Title: IntS13, Integrator complex subunit 13 in Mus musculus [Q8QZV7]

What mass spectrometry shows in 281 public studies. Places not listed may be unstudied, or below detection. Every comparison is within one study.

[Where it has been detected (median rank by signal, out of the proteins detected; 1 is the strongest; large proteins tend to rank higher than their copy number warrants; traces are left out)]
• MIN6 cells [rank 1100 of 8300 (1 study)]
• naive CD4+ T cells [rank 1000 of 4200 (2 studies, 840 to 1100)]
• Y1 cells [rank 900 of 3400 (1 study)]
• ML-1 cells [rank 1400 of 7000 (1 study)]
• activated CD4+ T cells [rank 1400 of 4600 (2 studies, 1200 to 1500)]
• Paneth cells (Mus musculus with Salmonella enterica) [rank 1400 of 4600 (1 study)]
• Paneth cells [rank 1400 of 4600 (1 study)]
• somites [rank 1800 of 7500 (1 study)]
• anterior presomitic mesoderm [rank 1900 of 7500 (1 study)]
• posterior presomitic mesoderm [rank 1900 of 7400 (1 study)]
• B16-F10 cells [rank 1900 of 7400 (1 study)]
• inhibitory forebrain neurons [rank 1400 of 3800 (1 study)]
• B cells [rank 1900 of 6800 (2 studies, 1200 to 2600)]
• Th2 cells [rank 2000 of 7200 (2 studies, 1600 to 2300)]
• blood progenitor cells [rank 2200 of 8300 (1 study)]
• lymph node T cells [rank 2000 of 7000 (1 study)]
• CD4+ T cells [rank 2100 of 7100 (7 studies, 1500 to 3100)]
• spleen B cells [rank 1900 of 5900 (2 studies, 1600 to 2300)]
• E0771 cells [rank 2000 of 6000 (1 study)]
• T cells [rank 2000 of 6100 (3 studies, 1500 to 3100)]
• bone marrow pro/pre-B cells [rank 1700 of 4200 (1 study)]
• activated B cells [rank 2300 of 7800 (2 studies, 1900 to 2700)]
• bone marrow inflammatory monocytes [rank 2200 of 6700 (1 study)]
• MutuDC cells [rank 2200 of 6400 (1 study)]
• retinal progenitor cells [rank 1900 of 4700 (1 study)]
• spermatocytes [rank 2300 of 7000 (1 study)]
• Pfa1 embryonic fibroblasts [rank 1400 of 2800 (1 study)]
• astrocytes [rank 2200 of 6200 (1 study)]
• Ba/F3 cells [rank 2100 of 5300 (2 studies, 2000 to 2200)]
• blastocyst [rank 2100 of 5200 (2 studies, 1800 to 2300)]
• head [rank 2200 of 5800 (1 study)]
• neural stem cells [rank 2300 of 6500 (2 studies, 1900 to 2800)]
• hepatoma cells [rank 2700 of 8600 (1 study)]
• fibroblasts [rank 2300 of 6400 (2 studies, 1300 to 3300)]
• colon epithelium (Mus musculus with Citrobacter rodentium) [rank 2300 of 6300 (1 study)]
• naive CD8+ T cells [rank 2000 of 4700 (2 studies, 1700 to 2300)]
• thymus [rank 2600 of 7900 (2 studies, 2300 to 3000)]
• CD8+ T cells [rank 2400 of 6700 (12 studies, middle half 2200 to 2900)]
• Th17 cells [rank 2400 of 6000 (1 study)]
• embryo [rank 2300 of 5700 (1 study)]
• podocytes [rank 2700 of 7400 (1 study)]
• round spermatids [rank 2400 of 6100 (2 studies, 1900 to 3000)]
• activated splenocytes [rank 2200 of 5000 (1 study)]
• kidney medullary cells [rank 2000 of 4200 (1 study)]
• spleen T cells [rank 1800 of 3300 (1 study)]
• mIMCD-3 cells [rank 2300 of 5100 (2 studies, 2200 to 2300)]
• spermatogonia [rank 2500 of 5900 (2 studies, 2300 to 2700)]
• B16 cells [rank 2400 of 5600 (1 study)]
• cytotoxic T cells [rank 2600 of 6600 (5 studies, 2400 to 3400)]
• spinal cord macrophages [rank 3000 of 8400 (1 study)]
• Neuro-2a cells [rank 2900 of 7200 (2 studies, 2700 to 3000)]
• neocortex [rank 2400 of 5100 (1 study)]
• intestinal epithelial cells [rank 2900 of 7300 (1 study)]
• cardiac outflow tract [rank 2700 of 6200 (1 study)]
• MEF cells [rank 2500 of 5100 (1 study)]
• lung adenocarcinoma cells [rank 2600 of 5500 (1 study)]
• J774A.1 cells [rank 2700 of 5900 (1 study)]
• spinal cord stem cell cultures [rank 2400 of 4900 (1 study)]
• glomeruli [rank 3500 of 9700 (1 study)]
• LLC cells [rank 2600 of 5500 (1 study)]
• marginal zone B cells [rank 2500 of 4900 (1 study)]
• splenic marginal zone B cells [rank 2500 of 4900 (1 study)]
• N9 microglia [rank 2900 of 6300 (1 study)]
• forebrain excitatory neurons [rank 2500 of 4700 (1 study)]
• embryonic stem cells [rank 2600 of 5000 (23 studies, middle half 2300 to 2900)]
• AML cells [rank 2800 of 5600 (1 study)]
• induced regulatory T cells [rank 2300 of 3800 (1 study)]
• microglia [rank 3000 of 6300 (7 studies, 2400 to 4000)]
• blood basophils [rank 2300 of 3700 (1 study)]
• natural killer cells [rank 2500 of 4600 (2 studies, 2200 to 2900)]
• intestinal organoids [rank 2800 of 5300 (2 studies, 2400 to 3100)]
• MII oocytes [rank 2800 of 5200 (2 studies, 2300 to 3300)]
• colon epithelial cells [rank 2900 of 5800 (4 studies, 2300 to 3600)]
• ovary [rank 3200 of 6900 (2 studies, 2700 to 3700)]
• Hepa 1-6 cells [rank 3500 of 7800 (1 study)]
• hematopoietic progenitor cells [rank 3200 of 6600 (1 study)]
• gastruloids [rank 2800 of 5000 (1 study)]
• lung neutrophils [rank 2600 of 4200 (1 study)]
• embryonic fibroblasts [rank 3200 of 6700 (15 studies, middle half 2600 to 3800)]
• paw skin [rank 3300 of 6900 (2 studies, 3200 to 3400)]
• NSC-34 cells [rank 3200 of 6300 (1 study)]
• late 1-cell embryo [rank 2900 of 5200 (2 studies, 2600 to 3200)]
• RAW264.7 cells [rank 2900 of 5300 (3 studies, 2700 to 3000)]
• spinal cord neural stem cells [rank 3000 of 5400 (1 study)]
• pancreatic islets [rank 3400 of 7200 (4 studies, 2500 to 4000)]
• spleen [rank 3700 of 8200 (6 studies, 2600 to 4400)]
• bone marrow neutrophils [rank 2600 of 4100 (2 studies, 2400 to 2800)]
• muscle stem cells [rank 3100 of 5900 (2 studies, 3000 to 3200)]
• intestinal crypts [rank 2600 of 4100 (1 study)]
• hepatocytes [rank 3400 of 7100 (2 studies, 3200 to 3600)]
• BMA3.1A7 cells [rank 3100 of 5500 (1 study)]
• IMG microglial cells [rank 3600 of 7700 (2 studies, 2900 to 4300)]
• AML12 cells [rank 3100 of 5800 (2 studies, 2700 to 3600)]
• glomerular endothelial cells [rank 2600 of 4000 (1 study)]
• preMegE bone marrow progenitors [rank 2700 of 4200 (1 study)]
• C2C12 cells [rank 3300 of 6100 (2 studies, 3000 to 3600)]
• testis [rank 3600 of 7200 (5 studies, 2300 to 4600)]
• kidney glomerulus [rank 3900 of 8800 (1 study)]
• CLU177 cells [rank 2700 of 4100 (1 study)]
• preosteoclasts [rank 3100 of 5600 (1 study)]
• T-cell blasts [rank 2700 of 4100 (1 study)]
• γδT17 cells [rank 3300 of 6100 (1 study)]
• cancer-associated fibroblasts [rank 3100 of 5500 (1 study)]
• immortalized bone marrow-derived macrophages [rank 3400 of 6300 (1 study)]
• lineage-negative bone marrow cells [rank 2700 of 4000 (1 study)]
• bone marrow monocytes [rank 2700 of 4100 (1 study)]
• intestine [rank 3800 of 8000 (1 study)]
• preCFU-E bone marrow progenitors [rank 2800 of 4400 (1 study)]
• skin fibroblasts [rank 3200 of 5400 (1 study)]
• retina [rank 3600 of 6700 (4 studies, 2900 to 4300)]
• BV-2 cells [rank 3700 of 7100 (2 studies, 2200 to 5200)]
• liver endothelial cells [rank 2800 of 4100 (1 study)]
• calvaria [rank 3000 of 4600 (1 study)]
• GT1-7 cells [rank 2900 of 4200 (1 study)]
• pluripotent stem cells [rank 3700 of 7000 (1 study)]
• kidney [rank 4000 of 7900 (5 studies, 3600 to 5100)]
• neuroblastoma tumor [rank 4100 of 8200 (2 studies, 3900 to 4200)]
• Hoxb8 progenitor cells [rank 3100 of 4800 (1 study)]
• embryonic cerebral cortex [rank 3500 of 6200 (2 studies)]
• embryo head [rank 3900 of 7400 (1 study)]
• blood myeloid cells [rank 3500 of 6000 (1 study)]
• NIH-3T3 cells [rank 3700 of 6800 (3 studies, 1900 to 4200)]
• LM3 cells [rank 3500 of 5800 (1 study)]
• iKras PDAC cells [rank 3300 of 5100 (1 study)]
• glomerulus [rank 4000 of 7400 (2 studies)]
• cortical neurons [rank 3600 of 6200 (4 studies, 3200 to 4000)]
• cerebral cortex [rank 3800 of 6600 (1 study)]
• small cell lung cancer cells [rank 3500 of 5700 (1 study)]
• bone marrow-derived macrophages [rank 4100 of 7800 (3 studies, 2300 to 4800)]
• primary myoblasts [rank 3300 of 5000 (2 studies, 2900 to 3800)]
• visceral adipose tissue [rank 3800 of 6400 (2 studies, 2700 to 4900)]
• bEnd.3 cells [rank 3500 of 5600 (1 study)]
• subcutaneous adipose tissue [rank 3800 of 6200 (2 studies, 2600 to 4900)]
• CGR8 cells [rank 3700 of 6000 (1 study)]
• lung [rank 4000 of 7100 (8 studies, middle half 3400 to 4600)]
• lung tumor [rank 3400 of 5000 (2 studies, 3000 to 3700)]
• liver [rank 4100 of 7300 (14 studies, middle half 3500 to 4800)]
• pancreatic cancer cells [rank 4100 of 7100 (1 study)]
• lung fibroblasts [rank 4100 of 7100 (1 study)]
• forearm bone [rank 3900 of 6400 (1 study)]
• mini-oocytes [rank 3800 of 6000 (1 study)]
• bone marrow [rank 4300 of 7600 (2 studies, 4100 to 4500)]
• cerebellum [rank 4100 of 6700 (2 studies, 3700 to 4400)]
• cortical astrocytes [rank 4000 of 6500 (1 study)]
• distal colon [rank 3900 of 6000 (1 study)]
• striatum [rank 4400 of 7700 (2 studies, 4200 to 4600)]
• pelvis [rank 3900 of 6100 (1 study)]
• heart [rank 3800 of 5700 (2 studies, 2800 to 4800)]
• pancreas [rank 4400 of 7400 (2 studies, 4100 to 4700)]
• liver sinusoidal endothelial cells [rank 4100 of 6500 (1 study)]
• ileum [rank 4000 of 6100 (1 study)]
• thoracic aorta [rank 4600 of 7900 (1 study)]
• brain endothelial cells [rank 4200 of 6400 (2 studies, 3700 to 4600)]
• colon [rank 5000 of 8800 (3 studies, 4000 to 5200)]
• tenocytes [rank 4200 of 6200 (1 study)]
• femur [rank 4200 of 6200 (1 study)]
• stomach [rank 4700 of 7700 (2 studies, 4500 to 4900)]
• brain [rank 5200 of 9400 (3 studies, 4500 to 6000)]
• small intestine [rank 4500 of 6900 (1 study)]
• large intestine [rank 4700 of 7300 (1 study)]
• splenic red pulp macrophages [rank 4400 of 6400 (1 study)]
• forebrain [rank 4800 of 7600 (1 study)]
• dorsal root ganglion [rank 5300 of 8800 (2 studies)]
• brown adipose tissue [rank 5000 of 7900 (1 study)]
• primary neurons [rank 5700 of 9200 (1 study)]

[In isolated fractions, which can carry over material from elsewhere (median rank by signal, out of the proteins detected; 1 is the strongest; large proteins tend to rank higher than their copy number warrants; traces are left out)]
• brain, nucleus [rank 340 of 3100 (1 study)]
• liver, pericentric heterochromatin [rank 370 of 2100 (1 study)]
• C2C12 cells, nucleus [rank 740 of 5800 (1 study)]
• embryonic stem cells, nuclear extract [rank 610 of 3800 (1 study)]
• liver, nucleus [rank 530 of 2800 (1 study)]
• forebrain excitatory neurons, nucleus [rank 530 of 2100 (1 study)]
• brain, pericentric heterochromatin [rank 640 of 2800 (1 study)]
• embryonic stem cells, chromatin [rank 1000 of 4200 (3 studies, 970 to 1600)]
• embryonic stem cells, nucleus [rank 1400 of 6700 (1 study)]
• early differentiated embryonic stem cells, chromatin [rank 1200 of 4200 (1 study)]

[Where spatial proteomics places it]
• nucleus, non-chromatin [E14TG2a cells]
• nucleus, including nuclear pore complex [cortical neurons]
• nuclear pore complex/nuclear [primary neurons]

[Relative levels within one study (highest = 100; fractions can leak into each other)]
• blastocyst 100, 8-cell embryo 44, 4-cell embryo 35, late 1-cell embryo 34, down to late 2-cell embryo 25
• microglia 100, BV-2 cells 20, cultured microglia 8
• paw skin 100, dorsal root ganglion 44, sciatic nerve 41, dorsal spinal cord 10
• fractions of neural stem cells: nucleus 100, whole 36, cytosol 20

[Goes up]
• K3 tauopathy model vs wild type, both vehicle-treated — left brain hemisphere (without cerebellum) of male mice — 1.6-fold (n=4)
• osmotic stress (sucrose 450 mosm/L, 24 h) vs control medium, both Bpgm knockdown — mouse embryonic fibroblast (MEF) cells — 1.6-fold (n=5)
• postnatal day 15 vs day 10 — oocytes isolated from mouse ovaries — 3.1-fold (n=6)
• siRNA knockdown vs negative control siRNA — cultured NG2-positive pericytes from mouse skin — 1.8-fold (n=3)

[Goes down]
• Compound 27 Elovl1 inhibitor (5 days) vs vehicle — cytoplasmic fraction of bone marrow cells from INR leukemic mice co-cultured with bone marrow endothelial cells — 1.8-fold (n=3)
• 4 weeks vs 1 week of age — brain of C57BL/6J mice — 1.7-fold (n=9)
• high-fat diet-induced obesity vs chow-fed control — inguinal white adipose tissue of adult male C57BL/6J mice — 2.6-fold (n=5)
• differentiated enterocyte-like state (Wnt inhibition with IWP-2) vs crypt-like state (Wnt stimulation with CHIR99021) — mini-gut organoids grown from mouse Lgr5+ intestinal stem cells in Matrigel — 1.8-fold (n=3)
• differentiated (Wnt inhibition, IWP-2) vs crypt-like (Wnt stimulation, CHIR99021) — mini-gut organoids grown in Matrigel from mouse Lgr5+ intestinal stem cells — 1.8-fold (n=3)
• 4 weeks vs 1 week of age — kidney of C57BL/6J mice — 1.8-fold (n=10)
• IL-4 vs untreated — cultured primary mouse mast cells — 1.7-fold (n=4)
• IgE and IL-4 vs untreated — cultured primary mouse mast cells — 2-fold (n=4)
• postnatal day 5 vs day 2 — oocytes isolated from mouse ovaries — 1.7-fold (n=6)
• beta-cell Vps41 knockout vs floxed control — pancreatic islets of female mice — 1.7-fold (n=3)

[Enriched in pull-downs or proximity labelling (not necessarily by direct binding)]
• biotin-labelled p300 proximity pull-down vs no-biotin control — streptavidin pull-downs from mouse embryonic stem cells expressing a p300 proximity-labelling fusion — quantified only in Plus biotin (n=6)
• biotin-labelled p300 proximity pull-down vs no-biotin control — streptavidin pull-downs from mouse gastruloids expressing a p300 proximity-labelling fusion — 2.9-fold (n=3)
• MCM2-TurboID pull-down vs control — streptavidin pull-downs of biotinylated proteins from S-phase synchronized mouse NIH3T3 cells — quantified only in MCM2 (n=2)
• POLE3-TurboID pull-down vs control — streptavidin pull-downs of biotinylated proteins from S-phase synchronized mouse NIH3T3 cells — quantified only in POLE3 (n=2)
• POLE4-TurboID pull-down vs control — streptavidin pull-downs of biotinylated proteins from S-phase synchronized mouse NIH3T3 cells — quantified only in POLE4 (n=2)

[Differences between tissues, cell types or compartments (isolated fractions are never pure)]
• cerebellum vs frontal cortex — Mus musculus — 1.7-fold higher (n=8)
• kidney vs liver, ZT4 — Mus musculus nuclear extract — 1.9-fold lower (n=3)
• nucleus vs whole cell input — mouse neural stem cells — 2.8-fold higher (n=4)
• nucleus vs cytosol — mouse neural stem cells — 4.9-fold higher (n=4)
• podocytes vs endothelial cells — Mus musculus — 1.7-fold lower (n=5)
• TIS vs parental cell lysate — Mus musculus T-cell blasts — 3.8-fold higher (n=3)
• exosomes vs parental cell lysate — Mus musculus T-cell blasts — 4.3-fold higher (n=3)

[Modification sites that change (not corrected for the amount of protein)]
• S623 phosphorylation (Q8QZV7): JAK2 V617F vs wild-type JAK2, both untreated — mouse Ba/F3 pro-B cells expressing JAK2 — 1.8-fold higher (n=4)
• S623 phosphorylation (Q8QZV7): EPO vs untreated, wild-type JAK2 — mouse Ba/F3 pro-B cells expressing JAK2 — quantified only in WT untreated (n=4)
• S623 phosphorylation (Q8QZV7): ruxolitinib and EPO vs EPO alone, wild-type JAK2 — mouse Ba/F3 pro-B cells expressing JAK2 — quantified only in WT RUX+EPO (n=4)
• S626 phosphorylation (Q8QZV7): JAK2 V617F vs wild-type JAK2, both untreated — mouse Ba/F3 pro-B cells expressing JAK2 — 2.1-fold lower (n=4)
• S626 phosphorylation (Q8QZV7): EPO vs untreated, wild-type JAK2 — mouse Ba/F3 pro-B cells expressing JAK2 — 1.7-fold lower (n=4)